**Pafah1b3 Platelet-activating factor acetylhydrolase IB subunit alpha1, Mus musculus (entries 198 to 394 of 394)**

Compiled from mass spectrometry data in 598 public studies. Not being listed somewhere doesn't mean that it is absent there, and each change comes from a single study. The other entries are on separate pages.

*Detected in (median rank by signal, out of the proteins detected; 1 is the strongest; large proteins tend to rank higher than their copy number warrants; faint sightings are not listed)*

  CD4+ T cells [no. 2300 of 7100 (7 studies, 790 to 4200)]
  sciatic nerve [no. 2200 of 6400 (5 studies, 870 to 2300)]
  LLC cells [no. 2100 of 5500 (1 study)]
  lung [no. 2100 of 5700 (18 studies, middle half 1500 to 3000)]
  subcutaneous white adipose tissue [no. 2300 of 6900 (2 studies)]
  γδT17 cells [no. 2200 of 6100 (1 study)]
  activated T cells [no. 1300 of 2300 (1 study)]
  E0771 cells [no. 2200 of 6000 (1 study)]
  striatum [no. 2300 of 6100 (6 studies, 1200 to 4000)]
  lung fibroblasts [no. 2400 of 7100 (1 study)]
  kidney [no. 2200 of 5500 (20 studies, middle half 1900 to 2500)]
  bone marrow [no. 1500 of 2600 (3 studies, 1400 to 1600)]
  MH22a cells [no. 2300 of 6300 (1 study)]
  prostate [no. 1600 of 3100 (2 studies, 1500 to 1800)]
  lineage-negative bone marrow cells [no. 1900 of 4000 (1 study)]
  brain endothelial cells [no. 2200 of 5500 (3 studies, 850 to 3100)]
  spinal cord macrophages [no. 2800 of 8400 (1 study)]
  colon epithelium (Mus musculus with Citrobacter rodentium) [no. 2500 of 6300 (1 study)]
  cerebral cortex [no. 2200 of 5000 (13 studies, middle half 1600 to 2500)]
  cortical astrocytes [no. 2500 of 6500 (1 study)]
  primary hepatocytes [no. 2200 of 4900 (2 studies, 1400 to 3000)]
  epididymal white adipose tissue [no. 2500 of 6200 (3 studies, 1800 to 2900)]
  Th2 cells [no. 2700 of 7200 (2 studies, 2200 to 3100)]
  J774A.1 cells [no. 2400 of 5900 (1 study)]
  kidney tubules [no. 2500 of 6100 (2 studies, 2200 to 2800)]
  alveolar macrophages [no. 2000 of 4000 (1 study)]
  spleen T cells [no. 1800 of 3300 (1 study)]
  spinal cord stem cell cultures [no. 2200 of 4900 (1 study)]
  muscle stem cells [no. 2500 of 5900 (2 studies, 1800 to 3100)]
  dorsal root ganglion [no. 3000 of 8800 (2 studies, 2900 to 3100)]
  reticulocytes [no. 1600 of 2500 (1 study)]
  bone marrow-derived dendritic cells [no. 1800 of 3200 (1 study)]
  T-cell blasts [no. 2100 of 4100 (1 study)]
  visceral adipose tissue [no. 2600 of 6300 (2 studies, 1100 to 4100)]
  glomerulus [no. 2200 of 4200 (3 studies, 1600 to 2600)]
  kidney glomerulus [no. 3100 of 8800 (1 study)]
  MPC3 cells [no. 1700 of 2500 (1 study)]
  small intestine [no. 2600 of 6000 (2 studies, 1700 to 3600)]
  Y1 cells [no. 2000 of 3400 (1 study)]
  prefrontal cortex [no. 2700 of 6200 (3 studies, 1900 to 3800)]
  Purkinje cells [no. 1800 of 2600 (1 study)]
  N9 microglia [no. 2800 of 6300 (1 study)]
  heart left ventricle [no. 1900 of 2900 (1 study)]
  peritoneal macrophages [no. 3000 of 6800 (1 study)]
  pancreas [no. 3200 of 7400 (2 studies, 3100 to 3200)]
  immortalized bone marrow-derived macrophages [no. 2600 of 5100 (1 study)]
  blood basophils [no. 2400 of 3700 (1 study)]
  MEF cells [no. 2800 of 5100 (1 study)]
  macrophages [no. 2900 of 5500 (2 studies, 2300 to 3500)]
  forebrain [no. 3400 of 7600 (1 study)]
  liver [no. 2900 of 5400 (45 studies, middle half 1900 to 3500)]
  bEnd.3 cells [no. 3000 of 5300 (2 studies, 2800 to 3200)]
  brown adipose tissue [no. 3200 of 6100 (3 studies, 2600 to 4300)]
  subcutaneous adipose tissue [no. 3300 of 6200 (2 studies, 2400 to 4300)]
  lung neutrophils [no. 2600 of 3800 (1 study)]
  heart [no. 3100 of 4900 (8 studies, middle half 1700 to 3300)]
  podocytes [no. 3800 of 7400 (1 study)]
  right atrium [no. 3300 of 5500 (1 study)]
  left atrium [no. 3300 of 5500 (1 study)]
  cortical GFP-negative cells [no. 3200 of 4700 (1 study)]
  liver-recruited macrophages [no. 3200 of 4600 (1 study)]
  naive CD4+ T cells [no. 3200 of 4500 (1 study)]
  B16 cells [no. 3500 of 5600 (1 study)]
  right ventricle [no. 3300 of 4800 (2 studies, 3200 to 3400)]
  immortalized macrophages [no. 3400 of 4900 (1 study)]
  hematopoietic progenitor cells [no. 4100 of 6600 (1 study)]
  mammary xenograft tumor (Homo sapiens with Mus musculus) [no. 4600 of 8100 (1 study)]
  IMG microglial cells [no. 4500 of 7700 (2 studies, 4000 to 5000)]
  glomeruli [no. 6800 of 9700 (1 study)]

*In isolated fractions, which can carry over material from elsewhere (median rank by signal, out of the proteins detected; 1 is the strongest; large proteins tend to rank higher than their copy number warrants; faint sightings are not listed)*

  mesothelial cells, cytosol [no. 220 of 4200 (1 study)]
  MIN6 cells, culture medium [no. 120 of 1100 (1 study)]
  cortical neuron neurites, neurites [no. 390 of 4500 (1 study)]
  C2C12 cells, cytoplasm [no. 610 of 6900 (1 study)]
  cortical cultures, culture medium (Mus musculus with Human alphaherpesvirus 1) [no. 390 of 2600 (1 study)]
  cortical neurons, axons [no. 270 of 1100 (1 study)]
  cerebral cortex, cytosol [no. 800 of 8200 (1 study)]
  cortical neuron soma, soma [no. 680 of 5800 (1 study)]
  bone marrow, cytoplasm [no. 820 of 7300 (1 study)]
  hippocampus, cytosol [no. 870 of 7800 (1 study)]
  frontal cortex, synaptosomes [no. 540 of 3000 (1 study)]
  cortical cultures, culture medium [no. 510 of 2500 (1 study)]
  bone marrow neutrophils, neutrophil extracellular traps (Mus musculus with SFTS virus) [no. 840 of 4200 (1 study)]
  embryonic fibroblasts, cytoplasm [no. 590 of 2000 (1 study)]
  8661 pancreatic cancer cells, culture medium [no. 760 of 2600 (1 study)]
  cerebral cortex, synaptosomes [no. 1300 of 8100 (1 study)]
  intestinal organoids, mitochondria [no. 800 of 2700 (1 study)]
  small intestinal epithelial cells, cytosol [no. 1200 of 4900 (1 study)]
  kidney, nuclear extract [no. 1500 of 7200 (1 study)]
  pancreas, soluble fraction [no. 1100 of 4000 (1 study)]
  hippocampus, synaptosomes [no. 1600 of 6600 (2 studies, 1400 to 1900)]
  mesothelial cells, membranes [no. 1600 of 6000 (1 study)]
  lung, nuclear extract [no. 2200 of 7400 (1 study)]
  brain microvessels, microvascular fragments [no. 2600 of 9100 (1 study)]

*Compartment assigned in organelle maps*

  cytosol [E14TG2a cells]

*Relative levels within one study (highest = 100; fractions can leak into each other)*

  germinal vesicle oocytes 100, 2-cell embryo 95, 8-cell embryo 92, 4-cell embryo 81, down to blastocyst 37
  spleen 100, thymus 85, lung 39
  late 2-cell embryo 100, 4-cell embryo 98, MII oocytes 92, late 1-cell embryo 89, down to blastocyst 35
  microglia 100, cultured microglia 63
  brain 100, kidney 58, liver 27
  large intestine 100, brain 57, lung 47, stomach 47, down to gonadal adipose tissue 26
  dorsal spinal cord 100, sciatic nerve 65, paw skin 59, dorsal root ganglion 37
  fractions of neural stem cells: cytosol 100, whole 44, nucleus 3
  tectum 100, striatum 78, olfactory bulb 77, cerebellum 60, down to frontal cortex 43
  fractions of 4T1 cells: large extracellular vesicles 100, blebbisomes 56, 2800 g pellet 49, small extracellular vesicles 46, down to motile vesicles 30

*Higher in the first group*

  secreted proteins in concentrated culture supernatant of mouse 9091 pancreatic cancer cells | trametinib plus nintedanib (3 days) vs untreated | 2.2-fold (n=3)
  secreted proteins in concentrated culture supernatant of mouse 9091 pancreatic cancer cells | trametinib plus nintedanib (7 days) vs untreated | 1.8-fold (n=3)
  splenic B cells from Cd23-cre mice activated for 24 h on CD40L-expressing feeder cells with IL-4 | Eif4a1 knockout vs wild type | 2.5-fold (n=3)
  primary B cells from mouse lymph nodes, activated in culture | rapamycin vs no rapamycin, both with anti-IgM + anti-CD40 + IL-4 | 1.6-fold (n=3)
  splenic CD23+ B cells from mice, purified and stimulated in vitro | TLR9 ligand added vs none, in wild-type B cells stimulated with anti-IgM and anti-CD40 | 2.3-fold (n=4)
  splenic CD23+ B cells from mice, purified and stimulated in vitro | TLR9 ligand added vs none, in Rock1 knockout B cells stimulated with anti-IgM and anti-CD40 | 2.3-fold (n=4)
  brainstem of 10-day-old mice | Pex2 knockout vs control | 1.5-fold (n=5)
  mouse CD8 T cells activated and expanded in culture for 8 days | SGC-0946 vs DMSO | 1.8-fold (n=4)
  isolated colonic epithelial cells of mice | Citrobacter rodentium infection (14 days) vs uninfected, in epithelial Dhps-deleted mice | 1.7-fold (n=3)
  mouse embryonic fibroblasts and early iPSC colonies during reprogramming with Yamanaka factors | day 3 vs day 0 of reprogramming, CYLD-deficient | 2.5-fold (n=3)
  epididymal visceral white adipose tissue of mice | 8 weeks high-fat diet vs 8 weeks regular chow | 3.6-fold (n=5)
  epididymal visceral white adipose tissue of mice | 4 weeks high-fat diet then 4 weeks chow vs 8 weeks regular chow | 3.3-fold (n=5)
  mouse embryonic stem cell-derived gastruloids | 96 h vs 0 h | 1.6-fold (n=3)
  mouse embryonic stem cell-derived gastruloids | 120 h vs 0 h | 1.6-fold (n=3)
  mouse embryonic stem cell-derived gastruloids | 72 h vs 0 h | 1.5-fold (n=3)
  heart tissue of mice | heterozygous Chchd10 mutant knock-in vs wild type | 1.8-fold (n=4)
  kidney of adult mice | unilateral ureteral obstruction vs sham operation | 14-fold (n=5)
  mouse kidney medullary (KM) cells | ethanol vs untreated, in wild-type cells | 2-fold (n=3)
  mouse kidney medullary (KM) cells | ethanol vs untreated, in Bbs4 knockout cells | 1.8-fold (n=3)
  left ventricle of adult mice | chronic hypoxia added to high-fat diet and L-NAME vs high-fat diet and L-NAME alone | 1.9-fold (n=5)
  leukemia stem cell-enriched GFP+Kit+ bone marrow cells from mice transplanted with LSK cells transduced with an oncogene | AML1-ETO-driven vs MLL-AF9-driven leukemia | 13-fold (n=4)
  liver of C57BL/6N-background mice | Apc/Smad4 intestinal cancer cachexia vs wild-type littermates, females | 1.3-fold (n=2)
  liver of C57BL/6N-background mice | Apc/Smad4 intestinal cancer cachexia vs wild-type littermates, males | 1.4-fold (n=2)
  livers of adult female mice after 24 h fasting | hepatocyte Tsc1 knockout with RagA GTP vs wild type | 1.5-fold (n=4)
  cytoplasmic fraction of livers from 3-month-old C57BL/6 mice | hepatocyte-specific Atg7 knockout vs control | 21-fold
  cytoplasmic fraction of livers from 3-month-old C57BL/6 mice | hepatocyte Atg7 knockout with p62 S351A vs control | 19-fold
  mouse macrophages in culture | Neisseria OMVs (50 µg/mL, 24 h) vs PBS | 1.6-fold (n=3)
  cultured primary mouse mast cells | IL-4 and IL-33 vs untreated | 2-fold (n=4)
  cultured primary mouse mast cells | IgE, IL-4 and IL-33 vs untreated | 2.1-fold (n=4)
  mouse MH22a hepatoma cells | tirapazamine-resistant subline (kept in 5 µM tirapazamine) vs parental line | 1.3-fold (n=3)
  SILAC heavy-labelled mouse MIN6 insulinoma cells | lean-mouse adipocyte EVs (ultracentrifugation) vs vehicle | 1.7-fold (n=4)
  oocyte-like cells (mini-oocytes) induced in culture from mouse embryonic stem cells vs fully grown oocytes collected from ovaries of mice | 4F mini-oocytes (day 21) vs in vivo fully grown oocytes | 2.8-fold (n=3)
  neocortex lysate of CD-1 mice | E15.5 vs E14 | 1.7-fold (n=3)
  polysome fraction from neocortex of CD-1 mice | E17 vs E15.5 | 1.7-fold (n=3)
  spleen of C57BL/6J mice | 4 weeks vs 1 week of age | 2.5-fold (n=10)

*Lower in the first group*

  primary B cells from mouse lymph nodes, activated in culture | LPS + IL-4 stimulation vs naive | 2.5-fold (n=3)
  primary B cells from mouse lymph nodes | activated vs naive | 1.8-fold (n=3)
  CD19+ B cells sorted from lymph nodes of adult C57BL/6 mice | LPS and IL-4 (24 h) vs naive | 2.2-fold (n=3)
  B cells purified from lymph nodes of adult C57BL/6 mice | anti-CD40 + IL-4 (40 h) vs naive | 2.3-fold (n=3)
  B cells purified from lymph nodes of adult C57BL/6 mice | anti-IgM (40 h) vs naive | 1.8-fold (n=3)
  B cells purified from lymph nodes of adult C57BL/6 mice | anti-IgM + anti-CD40 (40 h) vs naive | 2-fold (n=3)
  B cells purified from lymph nodes of adult C57BL/6 mice | anti-IgM + anti-CD40 + IL-4 (40 h) vs naive | 2.1-fold (n=3)
  B cells purified from lymph nodes of adult C57BL/6 mice | anti-IgM + IL-4 (40 h) vs naive | 2-fold (n=3)
  blastocysts from C57BL/6J female x PWK/PhJ male mice, cultured in vitro from 8-cell embryos vs full-grown oocytes of C57BL/6J female mice | blastocyst vs full-grown oocyte | 6-fold (n=2)
  single pre-implantation mouse embryos | FOXO inhibitor vs none, both with L-carnitine under mTOR inhibitor for 5 days | 1.6-fold (n=5)
  membrane fraction of bone marrow cells from INR leukemic mice co-cultured with bone marrow endothelial cells | Compound 27 Elovl1 inhibitor (7 days) vs vehicle | 1.6-fold (n=3)
  sorted CD45-intermediate B220-intermediate IgM-negative pro- and pre-B cell precursors from bone marrow of mice | leukemia with heterozygous mutant IL7R vs control pro/pre-B cells | 2.7-fold (n=3)
  sorted CD45-intermediate B220-intermediate IgM-negative pro- and pre-B cell precursors from bone marrow of mice | leukemia with homozygous mutant IL7R vs control pro/pre-B cells | 3.2-fold (n=3)
  brain of C57BL/6J mice | 4 weeks vs 1 week of age | 4.7-fold (n=9)
  primary CD4+ T cells from mice transduced with a Foxk1 vector vs primary CD4+ T cells from mice transduced with an empty vector | FOXK1 overexpression vs empty vector, both activated with CD3/CD28 for 48 h | 1.5-fold (n=4)
  primary CD4+ T cells from mice transduced with an empty vector | CD3/CD28 activation for 24 h vs non-stimulated, empty vector | 1.8-fold (n=4)
  primary CD4+ T cells from mice transduced with an empty vector | CD3/CD28 activation for 48 h vs non-stimulated, empty vector | 1.9-fold (n=4)
  CD8+ T cells from wild-type mice | CD3/CD28 stimulation for 48 h vs not stimulated, Foxk1 knockout | 1.6-fold (n=4)
  EpCAM+ colonic epithelial cells sorted from distal colon of C57BL/6 mice | wild-type C. rodentium-attached cells (6 dpi) vs uninfected | 1.4-fold (n=3)
  EpCAM+ colonic epithelial cells sorted from distal colon of C57BL/6 mice | CRM12 C. rodentium-attached cells (6 dpi) vs uninfected | 1.6-fold (n=3)
  EpCAM+ colonic epithelial cells sorted from distal colon of C57BL/6 mice | C. rodentium-attached vs non-attached cells, CRM12 infection at 6 dpi | 1.3-fold (n=3)
  mouse embryonic fibroblasts and early iPSC colonies during reprogramming with Yamanaka factors | CYLD-deficient vs wild-type, day 4 of reprogramming | 1.7-fold (n=3)
  immortalized adult-derived mouse microglial (IMG) cells | Kdm5b knockout pool vs wild type | 1.9-fold (n=3)
  immortalized mouse macrophages (wild type) | LPS (24 h) vs untreated | 2.9-fold (n=3)
  immortalized mouse macrophages with CRISPR MARCKS knockout | LPS (24 h) vs untreated, in MARCKS knockout cells | 2.4-fold (n=3)
  inguinal white adipose tissue of adult male C57BL/6J mice | high-fat diet-induced obesity vs chow-fed control | 1.6-fold (n=5)
  kidney of C57BL/6J mice | 4 weeks vs 1 week of age | 1.9-fold (n=10)
  liver of C57BL/6J mice | 4 weeks vs 1 week of age | 2.4-fold (n=10)
  quiescent primary lung fibroblasts from mice, grown to confluence in culture | 32 °C vs 37 °C, both in 350 mOsm/l medium | 1.5-fold (n=2)
  purified monocytic myeloid-derived suppressor cells differentiated ex vivo from bone marrow of C57BL/6 mice vs ex vivo differentiated bone marrow-derived myeloid cells of C57BL/6 mice cultured in B16F0-MCSF conditioned medium | monocytic MDSC vs TAM | quantified only in TAM (n=3)
  mouse NIH-3T3 fibroblasts | valinomycin with oleic acid vs valinomycin alone | 2.1-fold (n=3)
  RAW264.7-Dox-Cas9 mouse macrophage cells with Cas9 induced by doxycycline | LPS vs untreated, in ROSA control knockout cells | 1.6-fold (n=3)
  sorted male germ cells from mouse testis | zygotene vs leptotene spermatocytes | 1.8-fold (n=3)
  subcutaneous white adipose tissue of male C57BL/6J mice | cold (5 °C) vs thermoneutral (30 °C), 3 weeks | 1.6-fold (n=5)
  testis of 11-month-old male mice | human aromatase overexpression (AROM+) vs wild type | 2.4-fold (n=3)

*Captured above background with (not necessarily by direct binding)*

  streptavidin pull-downs of biotin-tetrazine clicked proteins from mouse DC2.4 dendritic cells | 10 µM sterculic acid vs vehicle, no LPS | 23-fold (n=3)
  streptavidin pull-downs of biotin-tetrazine clicked proteins from mouse DC2.4 dendritic cells | 10 µM sterculic acid vs vehicle, both after 100 ng/mL LPS for 24 h | 16-fold (n=3)

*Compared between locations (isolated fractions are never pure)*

  extracellular vesicles from mouse 4T1 breast cancer cells | MoVes vs large EVs | 3.9-fold lower (n=3)
  Mus musculus | brain capillary fraction vs whole brain lysate | 9.6-fold lower (n=4)
  Mus musculus | isolated brain endothelial cells vs full brain tissue | 3.4-fold lower (n=4)
  Mus musculus | GFP-positive interneurons vs GFP-negative cells, both sham | 1.9-fold higher (n=6)
  Mus musculus | dorsal spinal cord vs dorsal root ganglia | 2.6-fold higher (n=6)
  Mus musculus | kidney vs brain | 1.8-fold lower (n=2)
  Mus musculus nuclear extract | kidney vs liver, ZT4 | 4.8-fold higher (n=3)
  Mus musculus nuclear extract | kidney vs liver, ZT7 | 3.9-fold higher (n=3)
  Mus musculus nuclear extract | kidney vs liver, ZT10 | 3.5-fold higher (n=3)
  Mus musculus | liver vs brain | 3.7-fold lower (n=2)
  Mus musculus nuclear extract | lung vs liver, ZT7 | 4.5-fold higher (n=3)
  mouse neural stem cells | nucleus vs whole cell input | 13-fold lower (n=4)
  mouse neural stem cells | nucleus vs cytosol | 30-fold lower (n=4)
  Mus musculus | sorted mast cells vs total peritoneal exudate cells | 2.1-fold higher (n=6)
  Mus musculus | pDC vs cDC1 | 1.9-fold higher (n=4)
  Mus musculus | pDC vs cDC2 | 12-fold higher (n=4)
  Mus musculus | preCFU-E vs preMegE, both wild type | 1.6-fold lower (n=3)
  heart tissue of mice | right atrium vs right ventricle | 1.7-fold higher (n=3)
  Mus musculus | epithelial cell-enriched fraction vs whole jejunum tissue | 1.6-fold lower (n=9)
  Mus musculus T-cell blasts | TIS vs parental cell lysate | 2.4-fold lower (n=3)
  Mus musculus T-cell blasts | CD8+ vs CD4+ T-cell blast lysate | 3.6-fold higher (n=3)